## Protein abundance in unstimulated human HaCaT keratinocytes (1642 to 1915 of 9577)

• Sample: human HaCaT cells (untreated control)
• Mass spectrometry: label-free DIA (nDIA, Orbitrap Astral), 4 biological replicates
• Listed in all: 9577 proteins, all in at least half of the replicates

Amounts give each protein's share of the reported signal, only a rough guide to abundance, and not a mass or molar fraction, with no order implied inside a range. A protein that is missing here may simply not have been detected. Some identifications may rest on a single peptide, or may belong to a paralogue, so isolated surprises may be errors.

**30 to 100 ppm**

| gene name | accession | protein |
| --- | --- | --- |
| ABCD3 | P28288 | ATP-binding cassette sub-family D member 3 |
| ACACA | Q13085 | Acetyl-CoA carboxylase 1 |
| ACOT9 | Q9Y305 | Acyl-coenzyme A thioesterase 9, mitochondrial |
| ACOX1 | Q15067 | Peroxisomal acyl-coenzyme A oxidase 1 |
| ACTL6B | O94805 | Actin-like protein 6B |
| AFG3L2 | Q9Y4W6 | Mitochondrial inner membrane m-AAA protease component AFG3L2 |
| AKR7A2 | O43488 | Aflatoxin B1 aldehyde reductase member 2 |
| AP3M1 | Q9Y2T2 | AP-3 complex subunit mu-1 |
| ARL2 | P36404 | ADP-ribosylation factor-like protein 2 |
| ARL8A | Q96BM9 | ADP-ribosylation factor-like protein 8A |
| ARMC1 | Q9NVT9 | Armadillo repeat-containing protein 1 |
| ARPP19 | P56211 | cAMP-regulated phosphoprotein 19 |
| ASAH1 | Q13510 | Acid ceramidase |
| ATAD1 | Q8NBU5 | Outer mitochondrial transmembrane helix translocase |
| ATF1 | P18846 | Cyclic AMP-dependent transcription factor ATF-1 |
| ATP6V1H | Q9UI12 | V-type proton ATPase subunit H |
| ATXN2L | Q8WWM7 | Ataxin-2-like protein |
| AURKC | Q9UQB9 | Aurora kinase C |
| BID | P55957 | BH3-interacting domain death agonist |
| BYSL | Q13895 | Bystin |
| C1orf122 | Q6ZSJ8 | Uncharacterized protein C1orf122 |
| CALD1 | Q05682 | Caldesmon |
| CARM1 | Q86X55 | Histone-arginine methyltransferase CARM1 |
| CASK | O14936 | Peripheral plasma membrane protein CASK |
| CCAR1 | Q8IX12 | Cell division cycle and apoptosis regulator protein 1 |
| CCDC124 | Q96CT7 | Coiled-coil domain-containing protein 124 |
| CCDC6 | Q16204 | Coiled-coil domain-containing protein 6 |
| CD109 | Q6YHK3 | CD109 antigen |
| CD2AP | Q9Y5K6 | CD2-associated protein |
| CD63 | P08962 | CD63 antigen |
| CDIPT | O14735 | CDP-diacylglycerol--inositol 3-phosphatidyltransferase |
| CFAP20 | Q9Y6A4 | Cilia- and flagella-associated protein 20 |
| CHMP4A | Q9BY43 | Charged multivesicular body protein 4a |
| CHRAC1 | Q9NRG0 | Chromatin accessibility complex protein 1 |
| CISD1 | Q9NZ45 | CDGSH iron-sulfur domain-containing protein 1 |
| CNOT3 | O75175 | CCR4-NOT transcription complex subunit 3 |
| COASY | Q13057 | Bifunctional coenzyme A synthase |
| COPS2 | P61201 | COP9 signalosome complex subunit 2 |
| COPS4 | Q9BT78 | COP9 signalosome complex subunit 4 |
| COPS5 | Q92905 | COP9 signalosome complex subunit 5 |
| CSK | P41240 | Tyrosine-protein kinase CSK |
| CSTF2T | Q9H0L4 | Cleavage stimulation factor subunit 2 tau variant |
| CTNNBL1 | Q8WYA6 | Beta-catenin-like protein 1 |
| CTPS2 | Q9NRF8 | CTP synthase 2 |
| CTSK | P43235 | Cathepsin K |
| CWF19L1 | Q69YN2 | CWF19-like protein 1 |
| DCXR | Q7Z4W1 | L-xylulose reductase |
| DDX23 | Q9BUQ8 | Probable ATP-dependent RNA helicase DDX23 |
| DHCR7 | Q9UBM7 | 7-dehydrocholesterol reductase |
| DHFR2 | Q86XF0 | Dihydrofolate reductase 2, mitochondrial |
| DLG1 | Q12959 | Disks large homolog 1 |
| DNAAF5 | Q86Y56 | Dynein axonemal assembly factor 5 |
| DRG2 | P55039 | Developmentally-regulated GTP-binding protein 2 |
| DYNC1LI1 | Q9Y6G9 | Cytoplasmic dynein 1 light intermediate chain 1 |
| ECPAS | Q5VYK3 | Proteasome adapter and scaffold protein ECM29 |
| EEA1 | Q15075 | Early endosome antigen 1 |
| EIF4G3 | O43432 | Eukaryotic translation initiation factor 4 gamma 3 |
| ELMO3 | Q96BJ8 | Engulfment and cell motility protein 3 |
| ELOC | Q15369 | Elongin-C |
| EMC2 | Q15006 | ER membrane protein complex subunit 2 |
| EMC3 | Q9P0I2 | ER membrane protein complex subunit 3 |
| EML4 | Q9HC35 | Echinoderm microtubule-associated protein-like 4 |
| EPCAM | P16422 | Epithelial cell adhesion molecule |
| EVPL | Q92817 | Envoplakin |
| EXOC4 | Q96A65 | Exocyst complex component 4 |
| FAM98A | Q8NCA5 | Protein FAM98A |
| FKBP9 | O95302 | Peptidyl-prolyl cis-trans isomerase FKBP9 |
| FLAD1 | Q8NFF5 | FAD synthase |
| GALE | Q14376 | UDP-glucose 4-epimerase |
| GCLM | P48507 | Glutamate--cysteine ligase regulatory subunit |
| GDI1 | P31150 | Rab GDP dissociation inhibitor alpha |
| GET4 | Q7L5D6 | Golgi to ER traffic protein 4 homolog |
| GGH | Q92820 | Gamma-glutamyl hydrolase |
| GINS2 | Q9Y248 | DNA replication complex GINS protein PSF2 |
| GIPC1 | O14908 | PDZ domain-containing protein GIPC1 |
| GNAQ | P50148 | Guanine nucleotide-binding protein G(q) subunit alpha |
| GNL1 | P36915 | Guanine nucleotide-binding protein-like 1 |
| GNPDA1 | P46926 | Glucosamine-6-phosphate deaminase 1 |
| GNPNAT1 | Q96EK6 | Glucosamine 6-phosphate N-acetyltransferase |
| GOLGA2 | Q08379 | Golgin subfamily A member 2 |
| GTF2F1 | P35269 | General transcription factor IIF subunit 1 |
| GTF2F2 | P13984 | General transcription factor IIF subunit 2 |
| GTF2IRD2B | Q6EKJ0 | General transcription factor II-I repeat domain-containing protein 2B |
| HERC4 | Q5GLZ8 | Probable E3 ubiquitin-protein ligase HERC4 |
| HLA-B | P01889 | HLA class I histocompatibility antigen, B alpha chain |
| HMGN1 | P05114 | Non-histone chromosomal protein HMG-14 |
| HNRNPH2 | P55795 | Heterogeneous nuclear ribonucleoprotein H2 |
| HPGD | P15428 | 15-hydroxyprostaglandin dehydrogenase [NAD(+)] |
| HSPA14 | Q0VDF9 | Heat shock 70 kDa protein 14 |
| HTRA2 | O43464 | Serine protease HTRA2, mitochondrial |
| IGBP1 | P78318 | Immunoglobulin-binding protein 1 |
| IK | Q13123 | Protein Red |
| IMP3 | Q9NV31 | U3 small nucleolar ribonucleoprotein protein IMP3 |
| IMPA1 | P29218 | Inositol monophosphatase 1 |
| IRF6 | O14896 | Interferon regulatory factor 6 |
| ISOC1 | Q96CN7 | Isochorismatase domain-containing protein 1 |
| KLC1 | Q07866 | Kinesin light chain 1 |
| KPNA3 | O00505 | Importin subunit alpha-4 |
| KPNA5 | O15131 | Importin subunit alpha-6 |
| LITAF | Q99732 | Lipopolysaccharide-induced tumor necrosis factor-alpha factor |
| LNPEP | Q9UIQ6 | Leucyl-cystinyl aminopeptidase |
| LONP1 | P36776 | Lon protease homolog, mitochondrial |
| LPCAT2 | Q7L5N7 | Lysophosphatidylcholine acyltransferase 2 |
| LRRC40 | Q9H9A6 | Leucine-rich repeat-containing protein 40 |
| LRRFIP1 | Q32MZ4 | Leucine-rich repeat flightless-interacting protein 1 |
| LSS | P48449 | Lanosterol synthase |
| LYPLA2 | O95372 | Acyl-protein thioesterase 2 |
| MANF | P55145 | Mesencephalic astrocyte-derived neurotrophic factor |
| MAP2K1 | Q02750 | Dual specificity mitogen-activated protein kinase kinase 1 |
| MAP4K4 | O95819 | Mitogen-activated protein kinase kinase kinase kinase 4 |
| MAPK15 | Q8TD08 | Mitogen-activated protein kinase 15 |
| MESD | Q14696 | LRP chaperone MESD |
| MIEN1 | Q9BRT3 | Migration and invasion enhancer 1 |
| MRI1 | Q9BV20 | Methylthioribose-1-phosphate isomerase |
| MRPL14 | Q6P1L8 | Large ribosomal subunit protein uL14m |
| MRPL21 | Q7Z2W9 | Large ribosomal subunit protein bL21m |
| MRPL23 | Q16540 | Large ribosomal subunit protein uL23m |
| MRPL34 | Q9BQ48 | Large ribosomal subunit protein bL34m |
| MRPL46 | Q9H2W6 | Large ribosomal subunit protein mL46 |
| MRPL58 | Q14197 | Large ribosomal subunit protein mL62 |
| MRPS2 | Q9Y399 | Small ribosomal subunit protein uS2m |
| MRPS22 | P82650 | Small ribosomal subunit protein mS22 |
| MRPS28 | Q9Y2Q9 | Small ribosomal subunit protein bS1m |
| MRRF | Q96E11 | Ribosome-recycling factor, mitochondrial |
| MSH2 | P43246 | DNA mismatch repair protein Msh2 |
| MSI2 | Q96DH6 | RNA-binding protein Musashi homolog 2 |
| MTHFD1L | Q6UB35 | Monofunctional C1-tetrahydrofolate synthase, mitochondrial |
| MYO1E | Q12965 | Unconventional myosin-Ie |
| MYO1F | O00160 | Unconventional myosin-If |
| NAA15 | Q9BXJ9 | N-alpha-acetyltransferase 15, NatA auxiliary subunit |
| NAPRT | Q6XQN6 | Nicotinate phosphoribosyltransferase |
| NCLN | Q969V3 | BOS complex subunit NCLN |
| NDUFA12 | Q9UI09 | NADH dehydrogenase [ubiquinone] 1 alpha subcomplex subunit 12 |
| NDUFA8 | P51970 | NADH dehydrogenase [ubiquinone] 1 alpha subcomplex subunit 8 |
| NDUFB1 | O75438 | NADH dehydrogenase [ubiquinone] 1 beta subcomplex subunit 1 |
| NDUFB11 | Q9NX14 | NADH dehydrogenase [ubiquinone] 1 beta subcomplex subunit 11, mitochondrial |
| NDUFB3 | O43676 | NADH dehydrogenase [ubiquinone] 1 beta subcomplex subunit 3 |
| NDUFB4 | O95168 | NADH dehydrogenase [ubiquinone] 1 beta subcomplex subunit 4 |
| NDUFC2 | O95298 | NADH dehydrogenase [ubiquinone] 1 subunit C2 |
| NDUFS7 | O75251 | NADH dehydrogenase [ubiquinone] iron-sulfur protein 7, mitochondrial |
| NEK9 | Q8TD19 | Serine/threonine-protein kinase Nek9 |
| NELFB | Q8WX92 | Negative elongation factor B |
| NENF | Q9UMX5 | Neudesin |
| NIPSNAP2 | O75323 | Protein NipSnap homolog 2 |
| NLRP2 | Q9NX02 | NACHT, LRR and PYD domains-containing protein 2 |
| NOC2L | Q9Y3T9 | Nucleolar complex protein 2 homolog |
| NTPCR | Q9BSD7 | Cancer-related nucleoside-triphosphatase |
| NUCB1 | Q02818 | Nucleobindin-1 |
| NUP133 | Q8WUM0 | Nuclear pore complex protein Nup133 |
| NUP153 | P49790 | Nuclear pore complex protein Nup153 |
| NUP50 | Q9UKX7 | Nuclear pore complex protein Nup50 |
| NUP85 | Q9BW27 | Nuclear pore complex protein Nup85 |
| NUP98 | P52948 | Nuclear pore complex protein Nup98-Nup96 |
| OGA | O60502 | Protein O-GlcNAcase |
| OPA1 | O60313 | Dynamin-like GTPase OPA1, mitochondrial |
| OSBP | P22059 | Oxysterol-binding protein 1 |
| OSBP2 | Q969R2 | Oxysterol-binding protein 2 |
| OSGEP | Q9NPF4 | tRNA N6-adenosine threonylcarbamoyltransferase |
| P4HA1 | P13674 | Prolyl 4-hydroxylase subunit alpha-1 |
| PACSIN3 | Q9UKS6 | Protein kinase C and casein kinase substrate in neurons protein 3 |
| PAF1 | Q8N7H5 | RNA polymerase II-associated factor 1 homolog |
| PAIP1 | Q9H074 | Polyadenylate-binding protein-interacting protein 1 |
| PAK1 | Q13153 | Serine/threonine-protein kinase PAK 1 |
| PAPSS1 | O43252 | Bifunctional 3'-phosphoadenosine 5'-phosphosulfate synthase 1 |
| PAXBP1 | Q9Y5B6 | PAX3- and PAX7-binding protein 1 |
| PCBD1 | P61457 | Pterin-4-alpha-carbinolamine dehydratase |
| PDLIM7 | Q9NR12 | PDZ and LIM domain protein 7 |
| PFN3 | P60673 | Profilin-3 |
| PITPNA | Q00169 | Phosphatidylinositol transfer protein alpha isoform |
| PLOD3 | O60568 | Multifunctional procollagen lysine hydroxylase and glycosyltransferase LH3 |
| PML | P29590 | Protein PML |
| PODXL | O00592 | Podocalyxin |
| POLA1 | P09884 | DNA polymerase alpha catalytic subunit |
| POLE3 | Q9NRF9 | DNA polymerase epsilon subunit 3 |
| POLR1C | O15160 | DNA-directed RNA polymerases I and III subunit RPAC1 |
| POLR2B | P30876 | DNA-directed RNA polymerase II subunit RPB2 |
| POLR2E | P19388 | DNA-directed RNA polymerases I, II, and III subunit RPABC1 |
| PPCS | Q9HAB8 | Phosphopantothenate--cysteine ligase |
| PPID | Q08752 | Peptidyl-prolyl cis-trans isomerase D |
| PPP2R5C | Q13362 | Serine/threonine-protein phosphatase 2A 56 kDa regulatory subunit gamma isoform |
| PPP3CA | Q08209 | Protein phosphatase 3 catalytic subunit alpha |
| PPP3R1 | P63098 | Calcineurin subunit B type 1 |
| PREP | P48147 | Prolyl endopeptidase |
| PRIM2 | P49643 | DNA primase large subunit |
| PRKAR1A | P10644 | cAMP-dependent protein kinase type I-alpha regulatory subunit |
| PRPF3 | O43395 | U4/U6 small nuclear ribonucleoprotein Prp3 |
| PRPF4 | O43172 | U4/U6 small nuclear ribonucleoprotein Prp4 |
| PRPSAP1 | Q14558 | Phosphoribosyl pyrophosphate synthase-associated protein 1 |
| PRRC1 | Q96M27 | Protein PRRC1 |
| PTBP3 | O95758 | Polypyrimidine tract-binding protein 3 |
| PTGFRN | Q9P2B2 | Prostaglandin F2 receptor negative regulator |
| QDPR | P09417 | Dihydropteridine reductase |
| QKI | Q96PU8 | KH domain-containing RNA-binding protein QKI |
| RAB32 | Q13637 | Ras-related protein Rab-32 |
| RAE1 | P78406 | mRNA export factor RAE1 |
| RALA | P11233 | Ras-related protein Ral-A |
| RANBP2 | P49792 | E3 SUMO-protein ligase RanBP2 |
| RBM17 | Q96I25 | Splicing factor 45 |
| RBM4 | Q9BWF3 | RNA-binding protein 4 |
| RELA | Q04206 | Transcription factor p65 |
| RGPD8 | O14715 | RANBP2-like and GRIP domain-containing protein 8 |
| RIC8A | Q9NPQ8 | Chaperone Ric-8A |
| RPE | Q96AT9 | Ribulose-phosphate 3-epimerase |
| RRM2 | P31350 | Ribonucleoside-diphosphate reductase subunit M2 |
| RRP15 | Q9Y3B9 | RRP15-like protein |
| SARG | Q9BW04 | Specifically androgen-regulated gene protein |
| SART3 | Q15020 | Spliceosome associated factor 3, U4/U6 recycling protein |
| SCCPDH | Q8NBX0 | Saccharopine dehydrogenase-like oxidoreductase |
| SEC16A | O15027 | Protein transport protein Sec16A |
| SEC23IP | Q9Y6Y8 | SEC23-interacting protein |
| SEC61A2 | Q9H9S3 | Protein transport protein Sec61 subunit alpha isoform 2 |
| SEPHS1 | P49903 | Selenide, water dikinase 1 |
| SF3A2 | Q15428 | Splicing factor 3A subunit 2 |
| SFXN3 | Q9BWM7 | Sideroflexin-3 |
| SH3GL1 | Q99961 | Endophilin-A2 |
| SIX5 | Q8N196 | Homeobox protein SIX5 |
| SKIC8 | Q9GZS3 | Superkiller complex protein 8 |
| SKP1 | P63208 | S-phase kinase-associated protein 1 |
| SLC16A1 | P53985 | Monocarboxylate transporter 1 |
| SLC25A12 | O75746 | Electrogenic aspartate/glutamate antiporter SLC25A12, mitochondrial |
| SLK | Q9H2G2 | STE20-like serine/threonine-protein kinase |
| SLTM | Q9NWH9 | SAFB-like transcription modulator |
| SMARCA5 | O60264 | SWI/SNF-related matrix-associated actin-dependent regulator of chromatin subfamily A member 5 |
| SMARCC1 | Q92922 | SWI/SNF complex subunit SMARCC1 |
| SMU1 | Q2TAY7 | WD40 repeat-containing protein SMU1 |
| SNAP23 | O00161 | Synaptosomal-associated protein 23 |
| SNX5 | Q9Y5X3 | Sorting nexin-5 |
| SNX9 | Q9Y5X1 | Sorting nexin-9 |
| SPCS3 | P61009 | Signal peptidase complex subunit 3 |
| SPR | P35270 | Sepiapterin reductase |
| SPRYD4 | Q8WW59 | SPRY domain-containing protein 4 |
| SPTLC1 | O15269 | Serine palmitoyltransferase 1 |
| SRSF11 | Q05519 | Serine/arginine-rich splicing factor 11 |
| SRSF5 | Q13243 | Serine/arginine-rich splicing factor 5 |
| STAT3 | P40763 | Signal transducer and activator of transcription 3 |
| STK39 | Q9UEW8 | STE20/SPS1-related proline-alanine-rich protein kinase |
| STT3B | Q8TCJ2 | Dolichyl-diphosphooligosaccharide--protein glycosyltransferase subunit STT3B |
| SUCLA2 | Q9P2R7 | Succinate--CoA ligase [ADP-forming] subunit beta, mitochondrial |
| SUCLG1 | P53597 | Succinate--CoA ligase [ADP/GDP-forming] subunit alpha, mitochondrial |
| SWAP70 | Q9UH65 | Switch-associated protein 70 |
| TACO1 | Q9BSH4 | Translational activator of cytochrome c oxidase 1 |
| TBCE | Q15813 | Tubulin-specific chaperone E |
| TBRG4 | Q969Z0 | FAST kinase domain-containing protein 4 |
| TCEA1 | P23193 | Transcription elongation factor A protein 1 |
| THEM6 | Q8WUY1 | Protein THEM6 |
| THOC2 | Q8NI27 | THO complex subunit 2 |
| THOC6 | Q86W42 | THO complex subunit 6 |
| THUMPD1 | Q9NXG2 | THUMP domain-containing protein 1 |
| TIAL1 | Q01085 | Nucleolysin TIAR |
| TMBIM6 | P55061 | Bax inhibitor 1 |
| TMEM165 | Q9HC07 | Putative divalent cation/proton antiporter TMEM165 |
| TMEM70 | Q9BUB7 | Transmembrane protein 70, mitochondrial |
| TRAPPC3 | O43617 | Trafficking protein particle complex subunit 3 |
| TRIP6 | Q15654 | Thyroid receptor-interacting protein 6 |
| TRMT112 | Q9UI30 | Multifunctional methyltransferase subunit TRM112-like protein |
| TSFM | P43897 | Elongation factor Ts, mitochondrial |
| TXNRD2 | Q9NNW7 | Thioredoxin reductase 2, mitochondrial |
| UAP1L1 | Q3KQV9 | UDP-N-acetylhexosamine pyrophosphorylase-like protein 1 |
| UBQLN1 | Q9UMX0 | Ubiquilin-1 |
| UBTF | P17480 | Nucleolar transcription factor 1 |
| UCHL5 | Q9Y5K5 | Ubiquitin carboxyl-terminal hydrolase isozyme L5 |
| UQCRQ | O14949 | Cytochrome b-c1 complex subunit 8 |
| USP39 | Q53GS9 | Ubiquitin carboxyl-terminal hydrolase 39 |
| VAPB | O95292 | Vesicle-associated membrane protein-associated protein B/C |
| VAV2 | P52735 | Guanine nucleotide exchange factor VAV2 |
| VKORC1L1 | Q8N0U8 | Vitamin K epoxide reductase complex subunit 1-like protein 1 |
| VRK1 | Q99986 | Serine/threonine-protein kinase VRK1 |
| WASHC5 | Q12768 | WASH complex subunit 5 |
| XPOT | O43592 | Exportin-T |
| XRCC1 | P18887 | DNA repair protein XRCC1 |
| YKT6 | O15498 | Synaptobrevin homolog YKT6 |
| YTHDF3 | Q7Z739 | YTH domain-containing family protein 3 |
| ZC3HAV1 | Q7Z2W4 | Zinc finger CCCH-type antiviral protein 1 |
| ZNF326 | Q5BKZ1 | DBIRD complex subunit ZNF326 |